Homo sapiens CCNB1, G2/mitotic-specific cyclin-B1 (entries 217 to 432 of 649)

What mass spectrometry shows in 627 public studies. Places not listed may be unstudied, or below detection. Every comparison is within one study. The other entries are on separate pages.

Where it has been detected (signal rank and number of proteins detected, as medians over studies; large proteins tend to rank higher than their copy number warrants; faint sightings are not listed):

- SK-MEL-2 cells	#3300 of 6600 (1 study)
- NCI-H1568 cells	#3500 of 7200 (1 study)
- A549-ACE2 cells (Homo sapiens with Severe acute respiratory syndrome coronavirus 2)	#3100 of 5700 (3 studies, 2300 to 3500)
- SK-BR-3 cells	#3100 of 5600 (1 study)
- MOLM-13 cells	#3300 of 6600 (2 studies, 2400 to 4300)
- naive pluripotent stem cells	#2700 of 4300 (1 study)
- T cells	#2800 of 4400 (1 study)
- TEX cells	#3400 of 6800 (1 study)
- THP-1 cells	#3300 of 6100 (9 studies, middle half 2000 to 3500)
- SIG-M5 cells	#3200 of 5800 (1 study)
- SD-1 cells	#3200 of 5700 (1 study)
- Mast97 cells	#3900 of 8700 (1 study)
- SK-OV-3 cells	#2600 of 3900 (1 study)
- T24 cells	#3700 of 7700 (2 studies, 2600 to 4800)
- D283 Med cells	#4100 of 9600 (1 study)
- bladder cancer cell lines	#2900 of 4900 (1 study)
- CCRF-CEM cells	#2500 of 3600 (1 study)
- RPE-1 cells	#2800 of 4600 (1 study)
- colorectal cancer organoids	#3400 of 6400 (1 study)
- renal proximal tubular epithelial cells (Homo sapiens with BK polyomavirus)	#3700 of 7500 (1 study)
- MAST109 cells	#4000 of 8700 (1 study)
- C-28/I2 cells	#2600 of 3800 (1 study)
- telencephalic organoids	#3300 of 5900 (1 study)
- HepG2 cells	#3700 of 7700 (11 studies, middle half 3200 to 4300)
- mammary epithelial and breast cancer cell lines	#2800 of 4300 (1 study)
- 1BR3-hTERT cells	#3700 of 7400 (1 study)
- THP-1 cells (Homo sapiens with Semliki Forest virus)	#3000 of 4900 (1 study)
- A549-ACE2 cells (Homo sapiens with Severe acute respiratory syndrome-related coronavirus)	#3300 of 5700 (1 study)
- HFF-1 cells (Homo sapiens with Human betaherpesvirus 5)	#3100 of 5100 (1 study)
- 22Rv1 cells	#3300 of 6000 (5 studies, 1700 to 4300)
- fibroblasts	#3700 of 7500 (2 studies, 2900 to 4600)
- AML cells	#3500 of 6600 (1 study)
- hESC-derived organoids	#3700 of 7200 (1 study)
- HBEC3-KT cells	#3000 of 4600 (1 study)
- HaCaT cells	#4000 of 8400 (3 studies, 1300 to 4400)
- BT-474 cells	#3300 of 5600 (3 studies, 3000 to 3800)
- cardiac organoids	#3600 of 6600 (1 study)
- Huh7 xenograft tumor (Homo sapiens with Mus musculus)	#2900 of 4400 (1 study)
- OV81.2 cells	#3800 of 7200 (1 study)
- GAMG cells	#3700 of 7000 (2 studies, 3100 to 4400)
- A549 cells (Homo sapiens with Influenza A virus)	#4100 of 8600 (3 studies, 3300 to 5900)
- transplanted colon organoids	#3700 of 6700 (1 study)
- pancreatic cancer cells	#3800 of 7000 (2 studies, 3100 to 4500)
- ovarian tumor	#3900 of 7300 (1 study)
- colon organoids	#3900 of 7500 (1 study)
- U-87 MG cells	#4000 of 7900 (2 studies, 3300 to 4800)
- A549 cells (Homo sapiens with Severe acute respiratory syndrome coronavirus 2)	#3500 of 6000 (2 studies, 2600 to 4500)
- PLB-985 cells	#3500 of 5900 (1 study)
- urothelial cells (Homo sapiens with BK polyomavirus)	#4000 of 7500 (1 study)
- 1321N1 cells	#4800 of 11000 (1 study)
- SU.86.86 cells	#4100 of 7900 (1 study)
- SK-MEL-28 cells	#4800 of 11000 (1 study)
- PSN1 cells	#4400 of 8900 (1 study)
- MEL202 R625G-DEG cells	#4100 of 7900 (1 study)
- A-498 cells	#4000 of 7400 (1 study)
- OVCAR-3 cells	#4300 of 8700 (2 studies, 4200 to 4500)
- LS1034 cells	#4100 of 7900 (1 study)
- urothelial cells	#4100 of 7500 (1 study)
- bone marrow mesenchymal stem cells	#3900 of 7100 (1 study)
- SKM-1 cells	#3600 of 6000 (1 study)
- KG-1a cells	#3600 of 6000 (1 study)
- Ramos cells	#3800 of 6600 (3 studies, 2800 to 3900)
- HEL92.1.7 cells	#3600 of 5800 (1 study)
- CD4+ T cells	#4200 of 7700 (2 studies, 3800 to 4500)
- osteoblasts	#4000 of 7100 (1 study)
- OCI-AML5 cells	#3700 of 5900 (1 study)
- AGS cells	#3500 of 5300 (3 studies, 3100 to 3700)
- OCI-AML2 cells	#3800 of 6100 (1 study)
- renal proximal tubular epithelial cells	#4200 of 7500 (1 study)
- CD4+ CAR-T cells	#3500 of 5100 (1 study)
- LPS141 cells	#4000 of 6600 (1 study)
- iPSC-derived myoblasts	#3700 of 5700 (1 study)
- EOL-1 cells	#3800 of 5900 (1 study)
- H460 cells	#4000 of 6500 (1 study)
- iPSC-derived midbrain progenitor cells	#4000 of 6700 (1 study)
- induced neurons	#4400 of 8000 (2 studies, 4100 to 4700)
- HCCLM3 cells	#3800 of 5800 (1 study)
- fibroblasts (Homo sapiens with human cytomegalovirus)	#4000 of 6600 (1 study)
- PL-21 cells	#3800 of 5700 (1 study)
- Merkel cell carcinoma xenograft tumor (Homo sapiens with Mus musculus)	#5100 of 11000 (1 study)
- Mono-Mac-6 cells	#3800 of 6000 (1 study)
- Huh7 cells (Homo sapiens with MERS coronavirus)	#4200 of 6900 (1 study)
- colon goblet cells	#4200 of 6800 (1 study)
- HFFF-TERT fibroblasts (Homo sapiens with Human betaherpesvirus 5)	#4000 of 6200 (1 study)
- LS174T cells	#4000 of 6000 (1 study)
- ML-2 cells	#3900 of 5800 (1 study)
- RS4;11 cells	#3900 of 5800 (1 study)
- pericytes (Homo sapiens with Severe acute respiratory syndrome coronavirus 2)	#4200 of 6500 (1 study)
- pericytes (Homo sapiens with Human immunodeficiency virus 1 with Severe acute respiratory syndrome coronavirus 2)	#4200 of 6500 (1 study)
- head and neck squamous cell carcinoma tumor	#5000 of 9200 (1 study)
- CD8+ CAR-T cells	#4200 of 6400 (1 study)
- fibroblasts (Homo sapiens with Murine respirovirus)	#4500 of 7300 (1 study)
- fibroblasts (Homo sapiens with Human betaherpesvirus 5)	#4400 of 6900 (1 study)
- NB4 cells	#4200 of 6000 (1 study)
- KCNR cells	#5000 of 8700 (1 study)
- PEO1 cells	#4300 of 6300 (1 study)
- cervical squamous cell carcinoma cells	#4300 of 6300 (1 study)
- HFFF-TERT fibroblasts (Homo sapiens with human cytomegalovirus)	#4700 of 7300 (1 study)
- foreskin fibroblasts	#5200 of 9000 (1 study)
- patient-derived tumoroids	#4500 of 6600 (1 study)
- LS180 cells	#5800 of 11000 (1 study)
- iPSC-derived macrophages	#5300 of 9100 (1 study)
- OV231 cells	#4700 of 7200 (1 study)
- iPSC-derived cardiac cells	#4700 of 6800 (1 study)
- HFFF2 cells (Homo sapiens with Human betaherpesvirus 5)	#4700 of 6800 (1 study)
- KYSE-270 cells	#5300 of 8300 (1 study)
- PC-3 cells	#5100 of 7500 (5 studies, 2300 to 5400)
- COR-L24 cells	#5700 of 8500 (1 study)

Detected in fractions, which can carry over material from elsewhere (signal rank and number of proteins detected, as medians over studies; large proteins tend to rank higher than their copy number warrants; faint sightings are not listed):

- SUM159PT cells, lipid droplets	#87 of 620 (1 study)
- KBM-7 cells, chromatin	#320 of 3200 (1 study)
- HEK293F cells, cytoplasm	#760 of 5700 (1 study)
- HEK293 cells, nucleoplasm	#710 of 3400 (1 study)
- HAP1 cells, nucleus	#600 of 2400 (1 study)
- BEAS-2B cells, nucleus	#740 of 3600 (1 study)
- Huh7 cells, nucleus	#810 of 4200 (1 study)
- virions (Zaire ebolavirus with Homo sapiens)	#720 of 3300 (1 study)
- fibroblasts, organelles (Homo sapiens with Murine respirovirus)	#1100 of 6700 (1 study)
- Jurkat cells, extracellular vesicles	#790 of 3600 (1 study)
- K562 cells, NP-40-soluble fraction	#1000 of 5400 (1 study)
- Expi293F cells, extracellular vesicles	#760 of 2900 (1 study)
- NCCIT cells, membranes	#880 of 3400 (1 study)
- 16HBE14o- cells, microvesicles	#980 of 3800 (1 study)
- fibroblasts, organelles	#1400 of 6700 (1 study)
- naive pluripotent stem cells, chromatin	#1500 of 5600 (1 study)
- Huh7 cells, cytoplasm	#1500 of 5700 (1 study)
- MDA-MB-231 cells, nucleus	#1400 of 4600 (1 study)

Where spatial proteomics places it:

- nucleus	Flp-In 293 cells, CFBE41o- cells
- cytosol, including cytoskeleton	HCC827 cells, MCF7 cells, NCI-H322 cells

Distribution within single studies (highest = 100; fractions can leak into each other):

- BT-549 cells 100, HCC1954 cells 83, HCC1569 cells 65, HCC1187 cells 65, down to SK-BR-3 cells 45
- CAL-51 cells 100, BT-20 cells 82, MDA-MB-157 cells 68, SUM149PT cells 62, down to HCC1419 cells 46
- BT-549 cells 100, MDA-MB-231 cells 66, HCC1599 cells 57, HCC1937 cells 47, down to SUM185PE cells 25
- induced pluripotent stem cells 100, embryoid bodies 67, foreskin fibroblasts 19
- induced pluripotent stem cells 100, HT-29 cells 50, RKO cells 50
- embryonic stem cells 100, embryoid bodies 58, foreskin fibroblasts 29
- embryonic stem cells 100, embryoid bodies 47, foreskin fibroblasts 40
- BT-20 cells 100, MCF7 cells 83, MDA-MB-415 cells 59, HCC1937 cells 31, down to T47D cells 7
- U-937 cells 100, UT-7 cells 95, KG-1 cells 95, SD-1 cells 81, down to SET-2 cells 19
- MOLT-17 cells 100, A3 cells 90, HPB-ALL cells 84, RPMI-8402 cells 78, down to COG-LL-394h cells 22
- SU.86.86 cells 100, COR-L24 cells 48, KYSE-270 cells 45, TT cells 32
- induced pluripotent stem cells 100, HUVEC 10
- CAL-33 cells 100, Jurkat cells 30, SK-N-AS cells 27, HEK293T cells 22
- U2OS cells 100, HCT116 cells 87, HEK293T cells 85, RPE1 cells 34
- HuH-6 cells 100, HLE cells 100, PH5CH hepatocytes 84, HLF cells 65, down to HepG2 cells 20
- NCI-H2030 cells 100, K562 cells 96, BLM cells 96, A431 cells 78, down to MCF7 cells 47
- HPAC cells 100, PANC-1 cells 85, SW1990 cells 75, MIA PaCa-2 cells 61, down to AsPC-1 cells 35
- K562 cells 100, U2OS cells 94, MCF7 cells 70, Jurkat cells 35, down to LNCaP cells 3
- PH5CH-LTm cells 100, PH5CM-LTb1 cells 99, HLE cells 70, Huh-6 cells 70, down to HepG2 cells 14
- GIN8 cells 100, GIN28 cells 50, GIN31 cells 26
- PANC-1 cells 100, PANC-1 and stellate cell co-culture 93
- fractions of neural stem cells: nucleus 100, whole 43, cytosol 25
- K562 cells 100, NOMO-1 cells 74, MOLM-16 cells 33
- fractions of HEK293T cells: whole 100, microsomes 91, REEP5-positive ER membrane vesicles 52

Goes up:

- CR-1-31-B (10 nM, 36 h) vs DMSO — human A375 melanoma cells — 1.6-fold (n=4)
- NS1 G184R vs NS1 G184 virus (S103/I106 background) — human A549 cells — 2.1-fold (n=6)
- NS1 G184R vs NS1 G184 virus (F103/M106 background) — human A549 cells — 1.7-fold (n=6)
- EBV infection (4 days) vs uninfected — primary B cells isolated from human peripheral blood and cultured — 12-fold (n=3)
- EBV infection (7 days) vs uninfected — primary B cells isolated from human peripheral blood and cultured — 8-fold (n=3)
- EBV infection (14 days) vs uninfected — primary B cells isolated from human peripheral blood and cultured — 5.7-fold (n=3)
- EBV infection (28 days) vs uninfected — primary B cells isolated from human peripheral blood and cultured — 5-fold (n=3)
- 100 µM paraquat (24 h) vs untreated — primary human brain microvascular endothelial cells expanded in culture — 1.8-fold (n=3)
- BT-549 triple-negative breast cancer cells vs non-tumorigenic MCF-10A cells — human BT-549 breast cancer cells vs human MCF-10A breast epithelial cells — 3.5-fold (n=9)
- 20 µM berberine vs DMSO control — human DLD-1 colon cancer cells — 2.7-fold (n=3, technical repeats)
- 40 µM berberine vs DMSO control — human DLD-1 colon cancer cells — 2.6-fold (n=3, technical repeats)
- Sendai virus (6 h) vs uninfected — human fibroblast cells — 1.7-fold (n=2)
- Sendai virus (8 h) vs uninfected — human fibroblast cells — 2.1-fold (n=2)
- 2 Gy irradiation vs sham, 6 h after — human HCC44 lung adenocarcinoma cells — 2-fold (n=4)
- BRG1 knockout after 8 months vs early time point — human HCT116 colorectal cancer cells — 1.7-fold (n=2)
- Httex1 72Q-GFP vs GFP alone — urea-soluble insoluble fraction of human HEK293 cells transfected with huntingtin exon 1 constructs — 2.5-fold (n=3)
- MVO26630 (AEP inhibitor, 24 h) vs untreated — human HEK293 cells — 1.5-fold (n=3)
- COX6B1 knockout vs wild type — human HEK293 cells — 1.7-fold (n=3)
- ATPAF1, ATPAF2 and FMC1 triple knockout vs wild type — mitoplasts from human HEK293 cells — 1.6-fold (n=2)
- chronic heat stress 39 °C for 1 day vs 37 °C, wild type — human HEK293T cells — 2.4-fold (n=3)
- chronic heat stress 39 °C for 1 day vs 37 °C, Hsp90α knockout — human HEK293T cells — 1.9-fold (n=3)
- NDUFS2 knockout vs wild type — human HEK293T cells — 1.6-fold (n=3)
- FBXO31 D334N vs wild-type FBXO31, both induced with Shield-1 for 12 h — FBXO31-knockout human HEK293T cells carrying Shield-1-inducible DD-FLAG-FBXO31 — 1.4-fold (n=3)
- MG132 vs DMSO in complete medium — human HEK293T cells — 2.9-fold (n=4)
- MLN4924 vs DMSO in complete medium — human HEK293T cells — 2.8-fold (n=4)
- MG132 vs DMSO in cysteine-free medium — human HEK293T cells — 2.6-fold (n=4)
- MLN4924 vs DMSO in cysteine-free medium — human HEK293T cells — 2-fold (n=4)
- PNPLA3-I148M vs wild-type PNPLA3 — human Hep3B hepatoma cells with endogenous PNPLA3 (HiBiT-tagged) — 1.4-fold (n=8)
- HCMV infection (72 h) vs mock, in wild-type cells — human HFF-1 foreskin fibroblasts — quantified only in WT HCMV 72h (n=4)
- HCMV infection (48 h) vs mock, in ZAP knockout cells — human HFF-1 foreskin fibroblasts — quantified only in KO HCMV 48h (n=4)
- HCMV infection (72 h) vs mock, in ZAP knockout cells — human HFF-1 foreskin fibroblasts — quantified only in KO HCMV 72h (n=4)
- NCGC-6782 (1 µM, 24 h) vs DMSO — human HT-1080 cells — 2.8-fold (n=4)
- PSTK knockout vs wild type, both treated with BSO — human HT-1080 cells — 2.2-fold (n=5)
- 6 h (S phase) vs 0 h after release from palbociclib arrest — human hTERT-RPE-1 cells synchronised with palbociclib — 2-fold (n=2)
- 10 h (G2) vs 0 h after release from palbociclib arrest — human hTERT-RPE-1 cells synchronised with palbociclib — 3.9-fold (n=2)
- 15 h (M/early G1) vs 0 h after release from palbociclib arrest — human hTERT-RPE-1 cells synchronised with palbociclib — 6-fold (n=2)
- 8 uM Bortezomib (4 h) vs untreated, proliferative cells — human IMR90 lung fibroblasts — 2.1-fold (n=4)
- 8 uM Bortezomib (4 h) vs untreated, senescent cells — human IMR90 lung fibroblasts — 2.1-fold (n=4)
- ML792 (400 nM, 48 h) vs DMSO vehicle — human ChiPS4 induced pluripotent stem cells — 1.9-fold (n=4)
- JC polyomavirus infection (day 14) vs mock infection — small extracellular vesicles from the supernatant of human iPSC-derived astrocytes — quantified only in JCPyV D14 (n=4)
- JC polyomavirus infection (day 21) vs mock infection — small extracellular vesicles from the supernatant of human iPSC-derived astrocytes — quantified only in JCPyV D21 (n=4)
- JC polyomavirus infection (day 28) vs mock infection — small extracellular vesicles from the supernatant of human iPSC-derived astrocytes — quantified only in JCPyV D28 (n=4)
- passage 0 vs day 17 of differentiation — human induced pluripotent stem cells differentiated into keratinocytes in culture — 2.5-fold (n=5)
- chronic BRAF-inhibitor resistant vs parental, both DMSO-treated — human K029A melanoma cells — 1.4-fold (n=3)
- pitavastatin plus GGPP vs pitavastatin alone, in BRAF-inhibitor resistant cells — human K029A melanoma cells — 2.9-fold (n=3)
- G2 phase vs G1 phase — human K562 cells separated by centrifugal elutriation — 2.2-fold (n=3)
- PUM2 siRNA vs non-targeting siRNA — human KGN granulosa tumor cells — 2.7-fold (n=3)
- squamous cell carcinoma vs adenocarcinoma — early-stage non-small cell lung cancer tumours — 1.5-fold (n=32)
- large cell carcinoma vs adenocarcinoma — early-stage non-small cell lung cancer tumours — 1.6-fold (n=22)
- large cell neuroendocrine carcinoma vs adenocarcinoma — early-stage non-small cell lung cancer tumours — 2-fold (n=10)
- TGF-β1 vs untreated — human LX-2 hepatic stellate cell line lysates — 1.6-fold (n=6)
- tamoxifen-resistant (TAMR) vs parental, both serum-starved and unstimulated — human MCF7 breast cancer cells — 1.7-fold (n=3)
- CX-5461 (18 h) vs untreated — human MDA-MB-231 breast cancer cells — 2.6-fold (n=5)
- TR-57 (150 nM, 48 h) vs DMSO vehicle — human MDA-MB-231 triple-negative breast cancer cells — 4.1-fold (n=11)
- MDA-MB-231 triple-negative breast cancer cells vs non-tumorigenic MCF-10A cells — human MDA-MB-231 breast cancer cells vs human MCF-10A breast epithelial cells — 3.6-fold (n=9)
- CD44 siRNA knockdown vs control — human MDA-MB-468 breast cancer cells — 1.4-fold (n=3)
- talazoparib (50 nM, 48 h) vs DMSO — human MEL202 uveal melanoma cells with SF3B1 R625G mutation — 2.5-fold (n=3)
- talazoparib (50 nM, 48 h) vs DMSO — human MEL202 R625G-DEG (SF3B1 revertant, degron knock-in) uveal melanoma cells — 1.9-fold (n=2)
- ALKAL2 (24 h) vs untreated — human NB1 neuroblastoma cells — 1.7-fold (n=2)
- wheldone (1 µM, 24 h) vs DMSO — human OV81.2 ovarian cancer cells — 1.8-fold (n=3)
- wheldone (1 µM, 24 h) vs DMSO — human OVCAR3 ovarian cancer cells — 2-fold (n=3)
- sotorasib plus JWJ-01-306 vs sotorasib alone (5 days) — human pancreatic ductal adenocarcinoma cells — 1.7-fold (n=3)
- JNJ-64619178 plus indisulam (96 h) vs DMSO — human PSN1 pancreatic cancer cells — 1.7-fold (n=8)
- KSFM vs MEM culture medium in RWPE-1 cells — human RWPE-1 benign prostate epithelial cells — 2.1-fold (n=3)